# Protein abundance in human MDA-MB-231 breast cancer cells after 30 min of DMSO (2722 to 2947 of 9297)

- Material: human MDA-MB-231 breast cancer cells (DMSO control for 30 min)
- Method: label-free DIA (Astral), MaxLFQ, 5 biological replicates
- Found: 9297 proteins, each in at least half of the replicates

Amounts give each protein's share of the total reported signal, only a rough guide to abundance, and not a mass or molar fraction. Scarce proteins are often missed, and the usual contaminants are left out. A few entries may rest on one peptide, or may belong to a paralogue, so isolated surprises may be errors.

2722. Deoxynucleotidyltransferase terminal-interacting protein 2 (DNTTIP2); 38 ppm
2723. ATP-dependent 6-phosphofructokinase, muscle type (PFKM); 38 ppm
2724. Transducin beta-like protein 3 (TBL3); 38 ppm
2725. Lys-63-specific deubiquitinase BRCC36 (BRCC3); 38 ppm
2726. Kinesin-like protein KIF20A (KIF20A); 38 ppm
2727. Dedicator of cytokinesis protein 9 (DOCK9); 38 ppm
2728. Ribosome production factor 2 homolog (RPF2); 38 ppm
2729. WASH complex subunit 2C (WASHC2C); 38 ppm
2730. Core-binding factor subunit beta (CBFB); 38 ppm
2731. NADH dehydrogenase [ubiquinone] 1 beta subcomplex subunit 4 (NDUFB4); 37 ppm
2732. Mannose-P-dolichol utilization defect 1 protein (MPDU1); 37 ppm
2733. E3 ubiquitin-protein ligase RNF114 (RNF114); 37 ppm
2734. Glycylpeptide N-tetradecanoyltransferase 2 (NMT2); 37 ppm
2735. Protein XRP2 (RP2); 37 ppm
2736. Receptor-type tyrosine-protein phosphatase epsilon (PTPRE); 37 ppm
2737. Protein argonaute-2 (AGO2); 37 ppm
2738. LIM domain-containing protein ajuba (AJUBA); 37 ppm
2739. Regulation of nuclear pre-mRNA domain-containing protein 1A (RPRD1A); 37 ppm
2740. Transmembrane protein 263 (TMEM263); 37 ppm
2741. Methyltransferase-like 26 (METTL26); 37 ppm
2742. Transforming growth factor beta-1 proprotein (TGFB1); 37 ppm
2743. Recombining binding protein suppressor of hairless (RBPJ); 37 ppm
2744. Small ribosomal subunit protein uS10m (MRPS10); 37 ppm
2745. Serine/threonine-protein phosphatase PGAM5, mitochondrial (PGAM5); 37 ppm
2746. Calpain-7 (CAPN7); 37 ppm
2747. CCR4-NOT transcription complex subunit 9 (CNOT9); 37 ppm
2748. Semaphorin-4C (SEMA4C); 37 ppm
2749. Tumor necrosis factor receptor superfamily member 10B (TNFRSF10B); 37 ppm
2750. tRNA N6-adenosine threonylcarbamoyltransferase (OSGEP); 37 ppm
2751. Ubiquitin-like modifier-activating enzyme 5 (UBA5); 37 ppm
2752. SWI/SNF-related matrix-associated actin-dependent regulator of chromatin subfamily A member 4 (SMARCA4); 37 ppm
2753. NADH dehydrogenase [ubiquinone] 1 beta subcomplex subunit 9 (NDUFB9); 37 ppm
2754. Acyl-coenzyme A diphosphatase NUDT19 (NUDT19); 37 ppm
2755. Steroid receptor RNA activator 1 (SRA1); 37 ppm
2756. Catenin beta-1 (CTNNB1); 37 ppm
2757. Nucleolar protein 6 (NOL6); 37 ppm
2758. Long-chain fatty acid transport protein 1 (SLC27A1); 37 ppm
2759. Ubiquitin-conjugating enzyme E2 B (UBE2B); 37 ppm
2760. Esterase OVCA2 (OVCA2); 37 ppm
2761. (E3-independent) E2 ubiquitin-conjugating enzyme (UBE2O); 37 ppm
2762. Survival of motor neuron-related-splicing factor 30 (SMNDC1); 37 ppm
2763. Pyrroline-5-carboxylate reductase 3 (PYCR3); 37 ppm
2764. Endoplasmic reticulum-Golgi intermediate compartment protein 3 (ERGIC3); 36 ppm
2765. Small ribosomal subunit protein mS34 (MRPS34); 36 ppm
2766. Mitogen-activated protein kinase kinase kinase kinase 4 (MAP4K4); 36 ppm
2767. 1-acylglycerol-3-phosphate O-acyltransferase ABHD5 (ABHD5); 36 ppm
2768. ATP-dependent RNA helicase DHX29 (DHX29); 36 ppm
2769. 1-phosphatidylinositol 4,5-bisphosphate phosphodiesterase gamma-1 (PLCG1); 36 ppm
2770. NADH dehydrogenase [ubiquinone] 1 subunit C2 (NDUFC2); 36 ppm
2771. Diphosphomevalonate decarboxylase (MVD); 36 ppm
2772. Proteasome assembly chaperone 2 (PSMG2); 36 ppm
2773. Methylosome protein WDR77 (WDR77); 36 ppm
2774. Ras-related protein Rab-22A (RAB22A); 36 ppm
2775. Transmembrane protein 14C (TMEM14C); 36 ppm
2776. Protein Hikeshi (HIKESHI); 36 ppm
2777. Rho guanine nucleotide exchange factor 7 (ARHGEF7); 36 ppm
2778. 60S ribosome subunit biogenesis protein NIP7 homolog (NIP7); 36 ppm
2779. Pigment epithelium-derived factor (SERPINF1); 36 ppm
2780. Caspase-7 (CASP7); 36 ppm
2781. Raftlin (RFTN1); 36 ppm
2782. Plastin-1 (PLS1); 36 ppm
2783. Tetratricopeptide repeat protein 4 (TTC4); 36 ppm
2784. Cleavage and polyadenylation specificity factor subunit 3 (CPSF3); 36 ppm
2785. Disks large-associated protein 4 (DLGAP4); 36 ppm
2786. Polymerase delta-interacting protein 3 (POLDIP3); 36 ppm
2787. Methylthioribulose-1-phosphate dehydratase (APIP); 36 ppm
2788. SH2B adapter protein 1 (SH2B1); 36 ppm
2789. Uncharacterized protein C11orf98 (C11orf98); 36 ppm
2790. E3 ubiquitin-protein ligase NEDD4-like (NEDD4L); 36 ppm
2791. Ribosomal oxygenase 1 (RIOX1); 36 ppm
2792. DNA topoisomerase 2-beta (TOP2B); 36 ppm
2793. Isochorismatase domain-containing protein 1 (ISOC1); 36 ppm
2794. Protein LSM12 (LSM12); 36 ppm
2795. Lysosomal acid phosphatase (ACP2); 36 ppm
2796. NudC domain-containing protein 3 (NUDCD3); 36 ppm
2797. Dihydrofolate reductase (DHFR); 36 ppm
2798. N-acetylgalactosaminyltransferase 7 (GALNT7); 36 ppm
2799. Interleukin-18 (IL18); 36 ppm
2800. Small ribosomal subunit protein uS2m (MRPS2); 36 ppm
2801. Bcl2-associated agonist of cell death (BAD); 36 ppm
2802. Choline transporter-like protein 2 (SLC44A2); 36 ppm
2803. Exocyst complex component 1 (EXOC1); 36 ppm
2804. Protein regulator of cytokinesis 1 (PRC1); 36 ppm
2805. Small integral membrane protein 11 (SMIM11); 36 ppm
2806. Multiple inositol polyphosphate phosphatase 1 (MINPP1); 36 ppm
2807. Large ribosomal subunit protein mL38 (MRPL38); 36 ppm
2808. Coiled-coil domain-containing protein 93 (CCDC93); 36 ppm
2809. Rho-associated protein kinase 1 (ROCK1); 35 ppm
2810. Gamma-adducin (ADD3); 35 ppm
2811. Nuclear RNA export factor 1 (NXF1); 35 ppm
2812. Leucine-rich repeat-containing protein 40 (LRRC40); 35 ppm
2813. Transcriptional repressor p66-alpha (GATAD2A); 35 ppm
2814. Bromodomain adjacent to zinc finger domain protein 1A (BAZ1A); 35 ppm
2815. Rapamycin-insensitive companion of mTOR (RICTOR); 35 ppm
2816. Interferon-induced 35 kDa protein (IFI35); 35 ppm
2817. Long-chain-fatty-acid--CoA ligase 1 (ACSL1); 35 ppm
2818. TBC1 domain family member 13 (TBC1D13); 35 ppm
2819. NADH dehydrogenase [ubiquinone] 1 beta subcomplex subunit 8, mitochondrial (NDUFB8); 35 ppm
2820. Myomegalin (PDE4DIP); 35 ppm
2821. Phosphatidylinositol 4-kinase type 2-alpha (PI4K2A); 35 ppm
2822. Calcium/calmodulin-dependent protein kinase type 1 (CAMK1); 35 ppm
2823. Protein YIPF3 (YIPF3); 35 ppm
2824. Casein kinase I isoform alpha (CSNK1A1); 35 ppm
2825. tRNA (cytidine(32)/guanosine(34)-2'-O)-methyltransferase (FTSJ1); 35 ppm
2826. Membrane-associated guanylate kinase, WW and PDZ domain-containing protein 1 (MAGI1); 35 ppm
2827. Serine dehydratase-like (SDSL); 35 ppm
2828. WD repeat-containing protein 43 (WDR43); 35 ppm
2829. Transmembrane 9 superfamily member 2 (TM9SF2); 35 ppm
2830. Apolipoprotein E (APOE); 35 ppm
2831. Histone PARylation factor 1 (HPF1); 35 ppm
2832. Glycogen debranching enzyme (AGL); 35 ppm
2833. Protein furry homolog-like (FRYL); 35 ppm
2834. Dolichyl pyrophosphate Glc1Man9GlcNAc2 alpha-1,3-glucosyltransferase (ALG8); 35 ppm
2835. Tyrosine--tRNA ligase, mitochondrial (YARS2); 35 ppm
2836. CAP-Gly domain-containing linker protein 2 (CLIP2); 35 ppm
2837. Coiled-coil domain-containing protein 22 (CCDC22); 35 ppm
2838. RalBP1-associated Eps domain-containing protein 1 (REPS1); 35 ppm
2839. RNA 3'-terminal phosphate cyclase (RTCA); 35 ppm
2840. Probable E3 ubiquitin-protein ligase HERC4 (HERC4); 35 ppm
2841. CCR4-NOT transcription complex subunit 1 (CNOT1); 35 ppm
2842. Protein polybromo-1 (PBRM1); 35 ppm
2843. Negative elongation factor E (NELFE); 35 ppm
2844. RNA binding motif protein, X-linked-like-1 (RBMXL1); 35 ppm
2845. COP9 signalosome complex subunit 7b (COPS7B); 35 ppm
2846. Septin-10 (SEPTIN10); 35 ppm
2847. GRB10-interacting GYF protein 2 (GIGYF2); 35 ppm
2848. Serine/threonine-protein phosphatase 2A 56 kDa regulatory subunit epsilon isoform (PPP2R5E); 35 ppm
2849. Talin-2 (TLN2); 35 ppm
2850. Zinc finger CCCH domain-containing protein 14 (ZC3H14); 35 ppm
2851. Nucleoporin Nup37 (NUP37); 35 ppm
2852. Ubiquitin-conjugating enzyme E2 R2 (UBE2R2); 35 ppm
2853. Segment polarity protein dishevelled homolog DVL-2 (DVL2); 35 ppm
2854. ATP-dependent RNA helicase DDX54 (DDX54); 35 ppm
2855. RNA-binding protein 12B (RBM12B); 35 ppm
2856. Histone H1.4 (H1-4); 35 ppm, found in 4 of 5
2857. Protein PRRC2B (PRRC2B); 35 ppm
2858. Serine incorporator 1 (SERINC1); 35 ppm
2859. Probable E3 ubiquitin-protein ligase IRF2BPL (IRF2BPL); 35 ppm
2860. Negative elongation factor C/D (NELFCD); 35 ppm
2861. WW domain-binding protein 11 (WBP11); 35 ppm
2862. YLP motif-containing protein 1 (YLPM1); 35 ppm
2863. TRPM8 channel-associated factor 1 (TCAF1); 35 ppm
2864. Protein RRP5 homolog (PDCD11); 35 ppm
2865. Selenocysteine lyase (SCLY); 35 ppm
2866. Pyruvate dehydrogenase protein X component, mitochondrial (PDHX); 35 ppm
2867. Ribosome biogenesis protein BOP1 (BOP1); 34 ppm
2868. 5'-AMP-activated protein kinase subunit beta-1 (PRKAB1); 34 ppm
2869. Thiopurine S-methyltransferase (TPMT); 34 ppm
2870. AMP deaminase 2 (AMPD2); 34 ppm
2871. Serine/threonine-protein kinase VRK1 (VRK1); 34 ppm
2872. WD repeat-containing protein 18 (WDR18); 34 ppm
2873. Golgin subfamily A member 3 (GOLGA3); 34 ppm
2874. Cyclin-dependent kinase 13 (CDK13); 34 ppm
2875. COP9 signalosome complex subunit 9 (COPS9); 34 ppm
2876. E3 ubiquitin-protein ligase RNF149 (RNF149); 34 ppm
2877. Elongator complex protein 3 (ELP3); 34 ppm
2878. Adenosine 3'-phospho 5'-phosphosulfate transporter 1 (SLC35B2); 34 ppm
2879. Brefeldin A-inhibited guanine nucleotide-exchange protein 2 (ARFGEF2); 34 ppm
2880. Metalloproteinase inhibitor 1 (TIMP1); 34 ppm
2881. Golgin subfamily B member 1 (GOLGB1); 34 ppm
2882. Ribosomal RNA processing protein 1 homolog A (RRP1); 34 ppm
2883. Trophoblast glycoprotein (TPBG); 34 ppm
2884. Translation initiation factor IF-2, mitochondrial (MTIF2); 34 ppm
2885. Galactose-1-phosphate uridylyltransferase (GALT); 34 ppm
2886. Ubiquitin carboxyl-terminal hydrolase 22 (USP22); 34 ppm
2887. Rho GTPase-activating protein 29 (ARHGAP29); 34 ppm
2888. Nuclear pore complex protein Nup88 (NUP88); 34 ppm
2889. Testis-expressed protein 10 (TEX10); 34 ppm
2890. Bcl-2-like protein 13 (BCL2L13); 34 ppm
2891. Transmembrane and ubiquitin-like domain-containing protein 2 (TMUB2); 34 ppm
2892. GDH/6PGL endoplasmic bifunctional protein (H6PD); 34 ppm
2893. Cytokine receptor-like factor 3 (CRLF3); 34 ppm
2894. Transducin-like enhancer protein 3 (TLE3); 34 ppm
2895. NADPH:adrenodoxin oxidoreductase, mitochondrial (FDXR); 34 ppm
2896. E3 ubiquitin-protein ligase TRIM56 (TRIM56); 34 ppm
2897. Guanine nucleotide-binding protein G(I)/G(S)/G(O) subunit gamma-10 (GNG10); 34 ppm
2898. Large ribosomal subunit protein mL41 (MRPL41); 34 ppm
2899. Dynein axonemal assembly factor 5 (DNAAF5); 34 ppm
2900. Beta-arrestin-1 (ARRB1); 34 ppm
2901. Zinc finger protein 428 (ZNF428); 34 ppm
2902. Large ribosomal subunit protein bL9m (MRPL9); 34 ppm
2903. Rab3 GTPase-activating protein non-catalytic subunit (RAB3GAP2); 34 ppm
2904. Negative elongation factor B (NELFB); 34 ppm
2905. FUN14 domain-containing protein 2 (FUNDC2); 34 ppm
2906. H(+)/Cl(-) exchange transporter 7 (CLCN7); 34 ppm
2907. Protein PAT1 homolog 1 (PATL1); 34 ppm
2908. Ras and Rab interactor 1 (RIN1); 34 ppm
2909. Homeobox protein TGIF1 (TGIF1); 34 ppm
2910. Exocyst complex component 7 (EXOC7); 34 ppm
2911. Sphingosine-1-phosphate lyase 1 (SGPL1); 34 ppm
2912. Cyclin-dependent kinase 5 (CDK5); 34 ppm
2913. E3 ubiquitin-protein ligase Midline-1 (MID1); 34 ppm
2914. Heat shock 70 kDa protein 13 (HSPA13); 34 ppm
2915. Cleavage and polyadenylation specificity factor subunit 2 (CPSF2); 34 ppm
2916. Pre-mRNA-splicing factor ISY1 homolog (ISY1); 34 ppm
2917. Charged multivesicular body protein 6 (CHMP6); 34 ppm
2918. sn-1-specific diacylglycerol lipase ABHD11 (ABHD11); 34 ppm
2919. Phosphatidylserine synthase 1 (PTDSS1); 33 ppm
2920. Large ribosomal subunit protein mL40 (MRPL40); 33 ppm
2921. ADP-ribose glycohydrolase OARD1 (OARD1); 33 ppm
2922. Shootin-1 (SHTN1); 33 ppm
2923. Spliceosome-associated protein CWC15 homolog (CWC15); 33 ppm
2924. Proto-oncogene tyrosine-protein kinase Src (SRC); 33 ppm
2925. Disks large-associated protein 5 (DLGAP5); 33 ppm
2926. Cytoskeleton-associated protein 2 (CKAP2); 33 ppm
2927. Frataxin, mitochondrial (FXN); 33 ppm
2928. Lethal(2) giant larvae protein homolog 1 (LLGL1); 33 ppm
2929. Cellular tumor antigen p53 (TP53); 33 ppm
2930. Signal-induced proliferation-associated 1-like protein 1 (SIPA1L1); 33 ppm
2931. Cysteine desulfurase (NFS1); 33 ppm
2932. Large ribosomal subunit protein uL16m (MRPL16); 33 ppm
2933. Acetoacetyl-CoA synthetase (AACS); 33 ppm
2934. Serine beta-lactamase-like protein LACTB, mitochondrial (LACTB); 33 ppm
2935. E3 ubiquitin-protein ligase NEDD4 (NEDD4); 33 ppm
2936. Transcription initiation factor TFIID subunit 10 (TAF10); 33 ppm
2937. NADH dehydrogenase [ubiquinone] 1 alpha subcomplex subunit 6 (NDUFA6); 33 ppm
2938. Rab GTPase-activating protein 1 (RABGAP1); 33 ppm
2939. Pyridoxal-dependent decarboxylase domain-containing protein 1 (PDXDC1); 33 ppm
2940. Sialidase-1 (NEU1); 33 ppm
2941. Transmembrane emp24 domain-containing protein 1 (TMED1); 33 ppm
2942. Heat shock 70 kDa protein 14 (HSPA14); 33 ppm
2943. CCAAT/enhancer-binding protein zeta (CEBPZ); 33 ppm
2944. Eukaryotic translation initiation factor 4E type 2 (EIF4E2); 33 ppm
2945. Serine/threonine-protein kinase N2 (PKN2); 33 ppm
2946. La-related protein 4B (LARP4B); 33 ppm
2947. WD repeat-containing protein 11 (WDR11); 33 ppm